## Tyrosine-protein kinase (CELE_Y47G6A.5), Caenorhabditis elegans

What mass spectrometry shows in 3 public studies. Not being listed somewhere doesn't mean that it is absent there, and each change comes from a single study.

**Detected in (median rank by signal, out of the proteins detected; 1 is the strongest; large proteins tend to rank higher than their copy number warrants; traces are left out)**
  whole animal  rank 4200 of 6000 (1 study)

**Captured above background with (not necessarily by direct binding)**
  Sip1 pull-down vs pre-immune serum control, at 20 °C [antiserum co-immunoprecipitations from lysate of mixed-stage Caenorhabditis elegans worms]: quantified only in Sip1 20 °C (n=3)

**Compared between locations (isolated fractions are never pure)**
  gonad vs intestine, tissue pooled from five worms [Caenorhabditis elegans]: quantified only in intestine, 5 worms (n=4)